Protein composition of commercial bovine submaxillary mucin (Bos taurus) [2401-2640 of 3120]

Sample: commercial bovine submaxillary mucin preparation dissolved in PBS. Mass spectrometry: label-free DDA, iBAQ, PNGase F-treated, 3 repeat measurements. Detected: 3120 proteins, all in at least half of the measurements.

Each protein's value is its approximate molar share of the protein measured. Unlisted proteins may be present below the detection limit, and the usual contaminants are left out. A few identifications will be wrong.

HAPLN3 protein (HAPLN3): 6.6 ppm; Uncharacterized protein (RNASET2): 6.6 ppm; Copine-1 (CPNE1): 6.6 ppm; RAC-alpha serine/threonine-protein kinase (AKT1): 6.6 ppm; GRB2 related adaptor protein 2 (GRAP2): 6.6 ppm; WD repeat-containing protein 48 (WDR48): 6.6 ppm; Sarcosine dehydrogenase (SARDH): 6.6 ppm; Isocitrate dehydrogenase [NAD] subunit beta, mitochondrial (IDH3B): 6.6 ppm; Family with sequence similarity 172 member A (FAM172A): 6.6 ppm; Ribonuclease H2 subunit A (RNASEH2A): 6.6 ppm; Sorting nexin (SNX18): 6.6 ppm; Choline transporter-like protein 2 (SLC44A2): 6.5 ppm; Eukaryotic translation elongation factor 1 epsilon 1 (EEF1E1): 6.5 ppm; Lysosomal alpha-glucosidase (GAA): 6.5 ppm; LDL receptor related protein 1 (LRP1): 6.5 ppm; Trafficking protein particle complex subunit 6B (TRAPPC6B): 6.5 ppm; Ubiquinone biosynthesis O-methyltransferase, mitochondrial (COQ3): 6.5 ppm; Non-specific protein-tyrosine kinase (PTK2B): 6.5 ppm; Retinal rod rhodopsin-sensitive cGMP 3',5'-cyclic phosphodiesterase subunit delta (PDE6D): 6.5 ppm, detected in 2 of 3; [F-actin]-monooxygenase MICAL1 (MICAL1): 6.5 ppm; Syntaxin 3 (STX3): 6.4 ppm; Protein kinase AMP-activated non-catalytic subunit gamma 2 (PRKAG2): 6.4 ppm; Cytochrome b5 reductase 4 (CYB5R4): 6.4 ppm; G protein subunit alpha 13 (GNA13): 6.4 ppm; CCCTC-binding factor (CTCF): 6.4 ppm; Nicotinate-nucleotide pyrophosphorylase [carboxylating] (QPRT): 6.3 ppm; Transcription elongation factor SPT5 (SUPT5H): 6.3 ppm.
Syntaxin binding protein 3 (STXBP3): 6.3 ppm; Endothelial protein C receptor (PROCR): 6.3 ppm; UEV and lactate/malate dehyrogenase domains (UEVLD): 6.3 ppm; TBC1 domain family member 22B (TBC1D22B): 6.3 ppm; ADP-ribosylhydrolase ARH1 (ADPRH): 6.3 ppm; AP2-associated protein kinase 1 (AAK1): 6.3 ppm; Vir like m6A methyltransferase associated (VIRMA): 6.3 ppm; Large ribosomal subunit protein mL49 (MRPL49): 6.3 ppm; RNA-binding motif, single-stranded-interacting protein 1 (RBMS1): 6.3 ppm; Secretion-regulating guanine nucleotide exchange factor (SERGEF): 6.2 ppm; HBS1-like protein (HBS1L): 6.2 ppm; C-1-tetrahydrofolate synthase, cytoplasmic (MTHFD1): 6.2 ppm; WD repeat-containing protein 5 (WDR5): 6.2 ppm; Plastin-1 (PLS1): 6.2 ppm; Transmembrane 9 superfamily member (TM9SF2): 6.2 ppm; Small nuclear ribonucleoprotein-associated protein B' (SNRPB/SNRPN): 6.2 ppm; Acyl-coenzyme A thioesterase 9, mitochondrial (ACOT9): 6.2 ppm; Cytokine receptor like factor 3 (CRLF3): 6.2 ppm; Rho guanine exchange factor (GEF) 16 (ARHGEF16): 6.2 ppm; PX domain containing serine/threonine kinase like (PXK): 6.1 ppm; Prostaglandin F2 receptor inhibitor (PTGFRN): 6.1 ppm; Cytoplasmic protein (NCK1): 6.1 ppm; BAG family molecular chaperone regulator 1 (BAG1): 6.1 ppm; SNX7 protein (SNX7): 6.1 ppm; Translation initiation factor eIF2B subunit delta (EIF2B4): 6.1 ppm; Centromere protein V (CENPV): 6 ppm; VPS35 endosomal protein-sorting factor-like (VPS35L): 6 ppm.
Presequence protease, mitochondrial (PITRM1): 6 ppm; ENAH actin regulator (ENAH): 6 ppm; Inositol hexakisphosphate and diphosphoinositol-pentakisphosphate kinase (PPIP5K2): 6 ppm; Transmembrane 9 superfamily member 4 (TM9SF4): 6 ppm; DKC1 protein (DKC1): 6 ppm; Band 4.1-like protein 5 (EPB41L5): 6 ppm; Acyl-coenzyme A oxidase (ACOX2): 6 ppm; Periodic tryptophan protein 1 homolog (PWP1): 6 ppm; Cytoplasmic linker associated protein 2 (CLASP2): 5.9 ppm; Protein GOLM2 (GOLM2): 5.9 ppm; Neurochondrin (NCDN): 5.9 ppm; Signal transducer and activator of transcription (STAT6): 5.9 ppm; VPS37C subunit of ESCRT-I (VPS37C): 5.9 ppm; Sec1 family domain containing 2 (SCFD2): 5.9 ppm; UBX domain-containing protein 6 (UBXN6): 5.9 ppm; Palmitoyl-protein thioesterase ABHD10, mitochondrial (ABHD10): 5.9 ppm; Cathepsin L2 (CTSV/CTSL): 5.9 ppm; Importin-13 (IPO13): 5.9 ppm; Oxysterol-binding protein (OSBPL8): 5.8 ppm; TBC1 domain family member 20 (TBC1D20): 5.8 ppm; Geranylgeranyl transferase type-1 subunit beta (PGGT1B): 5.8 ppm; Citramalyl-CoA lyase (CLYBL): 5.8 ppm; Chromosome 9 C6orf118 homolog (C9H6orf118): 5.8 ppm; YTH domain-containing family protein 2 (YTHDF2): 5.8 ppm; Coronin-2A (CORO2A): 5.8 ppm; Proteasome assembly chaperone 1 (PSMG1): 5.8 ppm; Biotinidase (BTD): 5.8 ppm.
Integrator complex subunit 9 (INTS9): 5.8 ppm; Heat shock 70 kDa protein 14 (HSPA14): 5.8 ppm; Leucine rich repeat containing 1 (LRRC1): 5.8 ppm; Cytosolic iron-sulfur assembly component 3 (CIAO3): 5.7 ppm; Importin 8 (IPO8): 5.7 ppm; Transcriptional regulator QRICH1 (QRICH1): 5.7 ppm; Protein-L-histidine N-pros-methyltransferase (METTL9): 5.7 ppm; 2-(3-amino-3-carboxypropyl)histidine synthase subunit 1 (DPH1): 5.7 ppm; XPC complex subunit, DNA damage recognition and repair factor (XPC): 5.7 ppm; Tetratricopeptide repeat protein 27 (TTC27): 5.7 ppm; Conserved oligomeric Golgi complex subunit 1 (COG1): 5.6 ppm; Afadin, adherens junction formation factor (AFDN): 5.6 ppm; Phosphofurin acidic cluster sorting protein 1 (PACS1): 5.6 ppm; alpha-1,2-Mannosidase (EDEM3): 5.6 ppm; Ubiquitin-conjugating enzyme E2 Q2 (UBE2Q2): 5.5 ppm; Alpha-tocopherol transfer protein (TTPA): 5.5 ppm; Nudix hydrolase 15 (NUDT15): 5.5 ppm; REPS1 protein (REPS1): 5.5 ppm; Transcription factor BTF3 homolog 4 (BTF3L4): 5.5 ppm; Spectrin beta chain (SPTBN2): 5.5 ppm; CUGBP Elav-like family member 1 (CELF1): 5.4 ppm, detected in 2 of 3; Glycylpeptide N-tetradecanoyltransferase 2 (NMT2): 5.4 ppm; Receptor protein-tyrosine kinase (EPHB3): 5.4 ppm; LRRC47 protein (LRRC47): 5.4 ppm; Pyruvate kinase (PKM): 5.4 ppm; Protein Hook homolog 3 (HOOK3): 5.4 ppm; NADH-cytochrome b5 reductase 1 (CYB5R1): 5.4 ppm.
Family with sequence similarity 98 member A (FAM98A): 5.3 ppm; 5'-AMP-activated protein kinase subunit beta-1 (PRKAB1): 5.3 ppm; Ribonucleotide reductase regulatory TP53 inducible subunit M2B (RRM2B): 5.3 ppm; HEAT repeat containing 3 (HEATR3): 5.3 ppm; Epsilon-sarcoglycan (SGCE): 5.3 ppm; Protein transport protein Sec16B (SEC16B): 5.3 ppm; NADH dehydrogenase [ubiquinone] iron-sulfur protein 2, mitochondrial (NDUFS2): 5.3 ppm; Lipocln_cytosolic_FA-bd_dom domain-containing protein (C8G): 5.3 ppm; E3 ubiquitin-protein ligase TRIP12 (TRIP12): 5.3 ppm; Chromosome X CXorf38 homolog (CXHXorf38): 5.3 ppm; Rab proteins geranylgeranyltransferase component A (CHM): 5.3 ppm; Zyxin (ZYX): 5.3 ppm; WD40 repeat-containing protein SMU1 (SMU1): 5.2 ppm; SAFB protein (SAFB): 5.2 ppm; UPF0415 protein C7orf25 homolog (C4H7orf25): 5.2 ppm; Nipsnap homolog 3A (C. elegans) (NIPSNAP3A): 5.2 ppm; Ribose-phosphate pyrophosphokinase 1 (PRPS1): 5.2 ppm; Multifunctional protein 2 (HSD17B4): 5.2 ppm; TRPM8 channel-associated factor 1 (TCAF1): 5.2 ppm; RNA-binding protein FXR1 (FXR1): 5.2 ppm; Adipocyte plasma membrane-associated protein (APMAP): 5.2 ppm; DBIRD complex subunit ZNF326 (ZNF326): 5.2 ppm; Laminin subunit gamma 3 (LAMC3): 5.2 ppm; DOP1 leucine zipper like protein B (DOP1B): 5.2 ppm; DNA fragmentation factor subunit alpha (DFFA): 5.2 ppm; Diphthamide biosynthesis 7 (DPH7): 5.2 ppm; Platelet glycoprotein 4 (CD36): 5.1 ppm.
Phosducin-like protein 3 (PDCL3): 5.1 ppm; UPF2 regulator of nonsense mediated mRNA decay (UPF2): 5.1 ppm; Protein O-glucosyltransferase 1 (POGLUT1): 5.1 ppm; Glycogen [starch] synthase, muscle (GYS1): 5.1 ppm; Large ribosomal subunit protein uL29m (MRPL47): 5.1 ppm; Neutral amino acid transporter B(0) (SLC1A5): 5.1 ppm; Transmembrane and coiled-coil domains 4 (TMCO4): 5.1 ppm; DNA replication licensing factor MCM7 (MCM7): 5 ppm; GA binding protein transcription factor subunit alpha (GABPA): 5 ppm; Annexin A11 (ANXA11): 5 ppm; CDGSH iron-sulfur domain-containing protein 2 (CISD2): 5 ppm; 5'-AMP-activated protein kinase subunit gamma-1 (PRKAG1): 5 ppm; SH3 domain containing GRB2 like 2, endophilin A1 (SH3GL2): 5 ppm; Cordon-bleu WH2 repeat protein like 1 (COBLL1): 5 ppm; Uncharacterized protein (E1BGM9): 5 ppm; TAO kinase 3 (TAOK3): 5 ppm; Golgi associated, gamma adaptin ear containing, ARF binding protein 1 isoform 1 (GGA1): 5 ppm; Prolyl 3-hydroxylase OGFOD1 (OGFOD1): 5 ppm; TSC22 domain family protein 1 (TSC22D1): 5 ppm; Cleavage stimulation factor 50 kDa subunit (CSTF1): 5 ppm; Tyrosine-protein phosphatase non-receptor type (PTPN11): 5 ppm; Fucose kinase (FCSK): 5 ppm; ATP-dependent DNA/RNA helicase DHX36 (DHX36): 4.9 ppm; PML nuclear body scaffold (PML): 4.9 ppm; Peptidylprolyl isomerase domain and WD repeat-containing protein 1 (PPWD1): 4.9 ppm; Uncharacterized protein (MIA2): 4.9 ppm; Serpin peptidase inhibitor, clade E (Nexin, plasminogen activator inhibitor type 1), member 2 (SERPINE2): 4.9 ppm.
Inositol monophosphatase 1 (IMPA1): 4.9 ppm; RNA polymerase II-associated protein 1 (RPAP1): 4.9 ppm; Ribosomal protein S6 kinase (RPS6KA3): 4.9 ppm; Afamin (AFM): 4.9 ppm; Phosphodiesterase (PDE1C): 4.9 ppm; Plakophilin-1 (PKP1): 4.8 ppm; Acetyl-CoA carboxylase kinase (PRKAA1): 4.8 ppm; Cardiomyopathy-associated protein 2 (PDE4DIP): 4.8 ppm; WD repeat domain phosphoinositide-interacting protein 2 (WIPI2): 4.8 ppm, detected in 2 of 3; Branched-chain-amino-acid aminotransferase (BCAT1): 4.8 ppm; Dehydrogenase E1 and transketolase domain containing 1 (DHTKD1): 4.8 ppm; Tensin-1 (TNS1): 4.8 ppm; Nucleolar protein 56 (NOP56): 4.8 ppm; Probable cytosolic iron-sulfur protein assembly protein CIAO1 (CIAO1): 4.8 ppm; Beta-glucuronidase (GUSB): 4.8 ppm; MMS19 nucleotide excision repair protein homolog (MMS19): 4.8 ppm; Maspardin (SPG21): 4.7 ppm; Lipid droplet-associated hydrolase (LDAH): 4.7 ppm; DNA topoisomerase 2 (TOP2B): 4.7 ppm; RNA helicase (DDX46): 4.7 ppm; MAGUK p55 subfamily member 7 (MPP7): 4.7 ppm; Mannosyl-oligosaccharide glucosidase (MOGS): 4.7 ppm; GAN protein (GAN): 4.7 ppm; Histone deacetylase 1 (HDAC1): 4.7 ppm; Conserved oligomeric Golgi complex subunit 6 (COG6): 4.7 ppm; RB binding protein 5, histone lysine methyltransferase complex subunit (RBBP5): 4.7 ppm; Regulator of microtubule dynamics protein 1 (RMDN1): 4.7 ppm.
Casein kinase I isoform gamma-3 (CSNK1G3): 4.6 ppm; KBTBD10 protein (KLHL41): 4.6 ppm; NAMPT protein (NAMPT): 4.6 ppm; Golgi membrane protein 1 (GOLM1): 4.6 ppm; RAB GTPase activating protein 1-like (RABGAP1L): 4.6 ppm; E3 ubiquitin-protein ligase (WWP2): 4.6 ppm; Heat shock protein family A (Hsp70) member 4 like (HSPA4L): 4.6 ppm; Actin-related protein 10 (ACTR10): 4.6 ppm; Arpin (ARPIN): 4.6 ppm, detected in 2 of 3; Long-chain-fatty-acid--CoA ligase (ACSL5): 4.6 ppm; Unconventional myosin-Id (MYO1D): 4.5 ppm; Ectonucleotide pyrophosphatase/phosphodiesterase 1 (ENPP1): 4.5 ppm; ADP-dependent glucokinase (ADPGK): 4.5 ppm; 2-(3-amino-3-carboxypropyl)histidine synthase subunit 2 (DPH2): 4.5 ppm; Collagen alpha-1(XII) chain (COL12A1): 4.5 ppm; Tripartite motif containing 25 (TRIM25): 4.5 ppm; Carbonyl reductase (NADPH) (CBR3): 4.5 ppm; Occludin (OCLN): 4.5 ppm; IDO1 protein (IDO1): 4.5 ppm; LRR binding FLII interacting protein 1 (LRRFIP1): 4.5 ppm; Prolyl 4-hydroxylase subunit alpha-1 (P4HA1): 4.5 ppm; DNA-directed RNA polymerases I, II, and III subunit RPABC1 (POLR2E): 4.5 ppm; Protein AAR2 homolog (AAR2): 4.5 ppm; THUMP domain-containing protein 1 (THUMPD1): 4.4 ppm; Nuclear RNA export factor 1 (NXF1): 4.4 ppm; MAP2K2 protein (MAP2K2): 4.4 ppm; Calcium homeostasis endoplasmic reticulum protein (CHERP): 4.4 ppm.
Mtr4 exosome RNA helicase (MTREX): 4.4 ppm; Nidogen 2 (NID2): 4.4 ppm; Tyrosine-protein phosphatase non-receptor type (PTPN1): 4.4 ppm; Poly(A)-specific ribonuclease (CNOT6L): 4.4 ppm; ESM1 protein (ESM1): 4.4 ppm; ESF1 nucleolar pre-rRNA processing protein homolog (ESF1): 4.4 ppm; PDZ and LIM domain protein 3 (PDLIM3): 4.4 ppm, detected in 2 of 3; Amidophosphoribosyltransferase (PPAT): 4.4 ppm; Selenoprotein O (SELENOO): 4.3 ppm; Phosphorylase b kinase gamma catalytic chain, liver/testis isoform (PHKG2): 4.3 ppm; DCN1-like protein (DCUN1D4): 4.3 ppm; Chloride intracellular channel protein (CLIC6): 4.3 ppm; ZW10, kinetochore associated, homolog (Drosophila) (ZW10): 4.3 ppm; Ras-related GTP-binding protein A (RRAGA): 4.3 ppm; Rhophilin-2 (RHPN2): 4.3 ppm; Renalase, FAD dependent amine oxidase (RNLS): 4.3 ppm; Protein-serine/threonine kinase (PDK1): 4.2 ppm; tRNA (guanine-N(7)-)-methyltransferase (METTL1): 4.2 ppm; MGC148449 protein (MGC148449): 4.2 ppm; Cleavage and polyadenylation specific factor 7 (CPSF7): 4.2 ppm; MTOR associated protein, eak-7 homolog (MEAK7): 4.2 ppm, detected in 2 of 3; Acyl-CoA thioesterase 7 (ACOT7): 4.2 ppm; 17-beta hydroxysteroid dehydrogenase 2 (HSD17B2): 4.2 ppm; Procollagen-proline 3-dioxygenase (P3H1): 4.2 ppm.